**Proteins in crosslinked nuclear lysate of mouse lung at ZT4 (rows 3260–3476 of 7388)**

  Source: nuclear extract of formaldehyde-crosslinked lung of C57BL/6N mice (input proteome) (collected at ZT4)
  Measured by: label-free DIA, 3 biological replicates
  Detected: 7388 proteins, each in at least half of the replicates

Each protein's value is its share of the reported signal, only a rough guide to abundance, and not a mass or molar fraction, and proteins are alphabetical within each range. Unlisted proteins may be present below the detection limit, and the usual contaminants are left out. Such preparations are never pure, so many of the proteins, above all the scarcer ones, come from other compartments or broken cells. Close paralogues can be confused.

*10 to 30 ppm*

| gene | protein |
| --- | --- |
| Acsf3 | Malonate--CoA ligase ACSF3, mitochondrial |
| Acyp1 | Acylphosphatase-1 |
| Aebp1 | Adipocyte enhancer-binding protein 1 |
| Akt2 | RAC-beta serine/threonine-protein kinase |
| Aldh16a1 | Aldehyde dehydrogenase family 16 member A1 |
| Angpt1 | Angiopoietin-1 |
| Anks1a | Ankyrin repeat and SAM domain-containing protein 1A |
| Ano10 | Anoctamin-10 |
| Ap1m2 | AP-1 complex subunit mu-2 |
| Apbb2 | Amyloid beta precursor protein binding family B member 2 |
| Arhgap24 | Rho GTPase-activating protein 24 |
| Arhgap35 | Rho GTPase-activating protein 35 |
| Asah1 | Acid ceramidase |
| Asl | Argininosuccinate lyase |
| Atg16l1 | Autophagy-related protein 16-1 |
| Atg3 | Ubiquitin-like-conjugating enzyme ATG3 |
| Atp6v1c1 | V-type proton ATPase subunit C 1 |
| Bcap29 | B-cell receptor-associated protein 29 |
| Bcar1 | Breast cancer anti-estrogen resistance protein 1 |
| Bcr | Breakpoint cluster region protein |
| Bid | BH3-interacting domain death agonist |
| Borcs6 | BLOC-1-related complex subunit 6 |
| Cad | Multifunctional protein CAD |
| Cbfb | Core-binding factor subunit beta |
| Ccny | Cyclin-Y |
| Cdh2 | Cadherin-2 |
| Cdk5rap3 | CDK5 regulatory subunit-associated protein 3 |
| Celf1 | CUGBP Elav-like family member 1 |
| Cep170 | Centrosomal protein of 170 kDa |
| Cep350 | Centrosome-associated protein 350 |
| Cept1 | Choline/ethanolaminephosphotransferase 1 |
| Chchd1 | Small ribosomal subunit protein mS37 |
| Chmp3 | Charged multivesicular body protein 3 |
| Ciao1 | Probable cytosolic iron-sulfur protein assembly protein CIAO1 |
| Clasp1 | CLIP-associating protein 1 |
| Clec1b | C-type lectin domain family 1 member B |
| Clns1a | Methylosome subunit pICln |
| Coasy | Bifunctional coenzyme A synthase |
| Cobl | Protein cordon-bleu |
| Col5a1 | Collagen alpha-1(V) chain |
| Csnk1e | Casein kinase I isoform epsilon |
| Custos | Protein CUSTOS |
| Dab2ip | Disabled homolog 2-interacting protein |
| Dap | Death-associated protein 1 |
| Ddhd2 | Triacylglycerol hydrolase DDHD2 |
| Dhrs7b | Dehydrogenase/reductase SDR family member 7B |
| Dnajb6 | DnaJ homolog subfamily B member 6 |
| Dnm1 | Dynamin-1 |
| Dock8 | Dedicator of cytokinesis protein 8 |
| Dpf2 | Zinc finger protein ubi-d4 |
| Dtnb | Dystrobrevin beta |
| Echdc2 | Enoyl-CoA hydratase domain-containing protein 2, mitochondrial |
| Ecm1 | Extracellular matrix protein 1 |
| Eif2b4 | Translation initiation factor eIF2B subunit delta |
| Eloa | Elongin-A |
| Emc2 | ER membrane protein complex subunit 2 |
| Epyc | Epiphycan |
| Erc1 | ELKS/Rab6-interacting/CAST family member 1 |
| Ermp1 | Endoplasmic reticulum metallopeptidase 1 |
| F13b | Coagulation factor XIII B chain |
| Fas | Tumor necrosis factor receptor superfamily member 6 |
| Fbxo6 | F-box only protein 6 |
| Fdxr | NADPH:adrenodoxin oxidoreductase, mitochondrial |
| Fkbp9 | Peptidyl-prolyl cis-trans isomerase FKBP9 |
| Foxk1 | Forkhead box protein K1 |
| Fscn1 | Fascin |
| Fxr2 | RNA-binding protein FXR2 |
| Gabarapl1 | Gamma-aminobutyric acid receptor-associated protein-like 1 |
| Gas7 | Growth arrest-specific protein 7 |
| Gatad2b | Transcriptional repressor p66-beta |
| Gcat | 2-amino-3-ketobutyrate coenzyme A ligase, mitochondrial |
| Gfm1 | Elongation factor G, mitochondrial |
| Glipr2 | Golgi-associated plant pathogenesis-related protein 1 |
| Gpt | Alanine aminotransferase 1 |
| Gvin1 | Interferon-induced very large GTPase 1 |
| Herc4 | Probable E3 ubiquitin-protein ligase HERC4 |
| Hm13 | Signal peptide peptidase |
| Hmgn5 | High mobility group nucleosome-binding domain-containing protein 5 |
| Htt | Huntingtin |
| Inpp1 | Inositol polyphosphate 1-phosphatase |
| Ints3 | Integrator complex subunit 3 |
| Irf2bp1 | Interferon regulatory factor 2-binding protein 1 |
| Itpr3 | Inositol 1,4,5-trisphosphate-gated calcium channel ITPR3 |
| Jph2 | Junctophilin-2 |
| Khdrbs3 | KH domain-containing, RNA-binding, signal transduction-associated protein 3 |
| Kif21b | Kinesin-like protein KIF21B |
| Lcp2 | Lymphocyte cytosolic protein 2 |
| Lipa | Lysosomal acid lipase/cholesteryl ester hydrolase |
| Lpgat1 | Acyl-CoA:lysophosphatidylglycerol acyltransferase 1 |
| Lrp4 | Low-density lipoprotein receptor-related protein 4 |
| Lsm12 | Protein LSM12 |
| Man2a1 | Alpha-mannosidase 2 |
| Map2k3 | Dual specificity mitogen-activated protein kinase kinase 3 |
| Mapkapk3 | MAP kinase-activated protein kinase 3 |
| Mcat | Malonyl-CoA-acyl carrier protein transacylase, mitochondrial |
| Meak7 | MTOR-associated protein MEAK7 |
| Mkrn2 | E3 ubiquitin-protein ligase makorin-2 |
| Mms19 | MMS19 nucleotide excision repair protein homolog |
| Mrpl39 | Large ribosomal subunit protein mL39 |
| Mrpl58 | Large ribosomal subunit protein mL62 |
| Mrps14 | Small ribosomal subunit protein uS14m |
| Mrps35 | Small ribosomal subunit protein mS35 |
| Mrtfb | Myocardin-related transcription factor B |
| Mtmr9 | Myotubularin-related protein 9 |
| Mvk | Mevalonate kinase |
| Naa10 | N-alpha-acetyltransferase 10 |
| Naprt | Nicotinate phosphoribosyltransferase |
| Nckap1l | Nck-associated protein 1-like |
| Ncoa5 | Nuclear receptor coactivator 5 |
| Ndnf | Protein NDNF |
| Nedd4l | E3 ubiquitin-protein ligase NEDD4-like |
| Nefl | Neurofilament light polypeptide |
| Nek9 | Serine/threonine-protein kinase Nek9 |
| Nexn | Nexilin |
| Nfix | Nuclear factor 1 X-type |
| Npr3 | Atrial natriuretic peptide receptor 3 |
| Nqo2 | Ribosyldihydronicotinamide dehydrogenase [quinone] |
| Nup214 | Nuclear pore complex protein Nup214 |
| Nup35 | Nucleoporin NUP35 |
| Nup85 | Nuclear pore complex protein Nup85 |
| Oxsm | 3-oxoacyl-[acyl-carrier-protein] synthase, mitochondrial |
| P3h1 | Prolyl 3-hydroxylase 1 |
| Pfdn2 | Prefoldin subunit 2 |
| Pfkfb1 | 6-phosphofructo-2-kinase/fructose-2,6-bisphosphatase 1 |
| Pgm2l1 | Glucose 1,6-bisphosphate synthase |
| Pgs1 | CDP-diacylglycerol--glycerol-3-phosphate 3-phosphatidyltransferase, mitochondrial |
| Phax | Phosphorylated adapter RNA export protein |
| Phldb1 | Pleckstrin homology-like domain family B member 1 |
| Plekho2 | Pleckstrin homology domain-containing family O member 2 |
| Plin4 | Perilipin-4 |
| Pltp | Phospholipid transfer protein |
| Poglut1 | Protein O-glucosyltransferase 1 |
| Poldip2 | Polymerase delta-interacting protein 2 |
| Polr2g | DNA-directed RNA polymerase II subunit RPB7 |
| Ppih | Peptidyl-prolyl cis-trans isomerase H |
| Ppp1r37 | Protein phosphatase 1 regulatory subunit 37 |
| Ppp2r5d | Serine/threonine-protein phosphatase 2A 56 kDa regulatory subunit |
| Ppp2r5e | Serine/threonine-protein phosphatase 2A 56 kDa regulatory subunit epsilon isoform |
| Prcp | Lysosomal Pro-X carboxypeptidase |
| Prkch | Protein kinase C eta type |
| Prkg1 | cGMP-dependent protein kinase 1 |
| Pten | Phosphatidylinositol 3,4,5-trisphosphate 3-phosphatase and dual-specificity protein phosphatase PTEN |
| Q91Z58 | Uncharacterized protein C6orf132 homolog |
| Rab34 | Ras-related protein Rab-34 |
| Ranbp10 | Ran-binding protein 10 |
| Ranbp3 | Ran-binding protein 3 |
| Rbm4b | RNA-binding protein 4B |
| Rell1 | RELT-like protein 1 |
| Rgs18 | Regulator of G-protein signaling 18 |
| Rhof | Rho-related GTP-binding protein RhoF |
| Rhot2 | Mitochondrial Rho GTPase 2 |
| Rimoc1 | RAB7A-interacting MON1-CCZ1 complex subunit 1 |
| Robo1 | Roundabout homolog 1 |
| Rrm1 | Ribonucleoside-diphosphate reductase large subunit |
| Rrp1 | Ribosomal RNA processing protein 1 homolog A |
| RtcA | RNA 3'-terminal phosphate cyclase |
| Safb2 | Scaffold attachment factor B2 |
| Scamp1 | Secretory carrier-associated membrane protein 1 |
| Scrn2 | Secernin-2 |
| Sdf4 | 45 kDa calcium-binding protein |
| Serpind1 | Heparin cofactor 2 |
| Setd7 | Histone-lysine N-methyltransferase SETD7 |
| Sh3bp4 | SH3 domain-binding protein 4 |
| Slc14a1 | Urea transporter 1 |
| Slc25a10 | Mitochondrial dicarboxylate carrier |
| Slc25a13 | Electrogenic aspartate/glutamate antiporter SLC25A13, mitochondrial |
| Slc25a24 | Mitochondrial adenyl nucleotide antiporter SLC25A24 |
| Slc2a3 | Solute carrier family 2, facilitated glucose transporter member 3 |
| Slc43a3 | Equilibrative nucleobase transporter 1 |
| Slc4a2 | Anion exchange protein 2 |
| Smad2 | Mothers against decapentaplegic homolog 2 |
| Smarca4 | SWI/SNF-related matrix-associated actin-dependent regulator of chromatin subfamily A member 4 |
| Smtn | Smoothelin |
| Snrnp27 | U4/U6.U5 small nuclear ribonucleoprotein 27 kDa protein |
| Ssr3 | Translocon-associated protein subunit gamma |
| Stambp | STAM-binding protein |
| Steap3 | Metalloreductase STEAP3 |
| Strbp | Spermatid perinuclear RNA-binding protein |
| Stx8 | Syntaxin-8 |
| Syf2 | Pre-mRNA-splicing factor SYF2 |
| Syne1 | Nesprin-1 |
| Tacc2 | Isoform of Q9JJG0, Transforming, acidic coiled-coil containing protein 2 |
| Tapt1 | Transmembrane anterior posterior transformation protein 1 |
| Tbc1d9b | TBC1 domain family member 9B |
| Tbca | Tubulin-specific chaperone A |
| Tbcc | Tubulin-specific chaperone C |
| Tbrg4 | FAST kinase domain-containing protein 4 |
| Tecpr1 | Tectonin beta-propeller repeat-containing protein 1 |
| Tgfb1 | Transforming growth factor beta-1 proprotein |
| Thumpd1 | THUMP domain-containing protein 1 |
| Timm50 | Mitochondrial import inner membrane translocase subunit TIM50 |
| Tmbim6 | Bax inhibitor 1 |
| Tnpo3 | Transportin-3 |
| Tp53bp2 | Apoptosis-stimulating of p53 protein 2 |
| Tprkb | EKC/KEOPS complex subunit Tprkb |
| Trappc1 | Trafficking protein particle complex subunit 1 |
| Trip12 | E3 ubiquitin-protein ligase TRIP12 |
| Tspan14 | Tetraspanin-14 |
| Uck1 | Uridine-cytidine kinase 1 |
| Uckl1 | Uridine-cytidine kinase-like 1 |
| Ufd1 | Ubiquitin recognition factor in ER-associated degradation protein 1 |
| Umps | Uridine 5'-monophosphate synthase |
| Usp10 | Ubiquitin carboxyl-terminal hydrolase 10 |
| Usp15 | Ubiquitin carboxyl-terminal hydrolase 15 |
| Vav1 | Proto-oncogene vav |
| Vps18 | Vacuolar protein sorting-associated protein 18 homolog |
| Vps33b | Vacuolar protein sorting-associated protein 33B |
| Vps35l | VPS35 endosomal protein-sorting factor-like |
| Vps51 | Vacuolar protein sorting-associated protein 51 homolog |
| Vps52 | Vacuolar protein sorting-associated protein 52 homolog |
| Washc4 | WASH complex subunit 4 |
| Wdr37 | WD repeat-containing protein 37 |
| Wdr45 | WD repeat domain phosphoinositide-interacting protein 4 |
| Wipf1 | WAS/WASL-interacting protein family member 1 |
| Wwtr1 | WW domain-containing transcription regulator protein 1 |
| Xpc | DNA repair protein complementing XP-C cells homolog |
| Zw10 | Centromere/kinetochore protein zw10 homolog |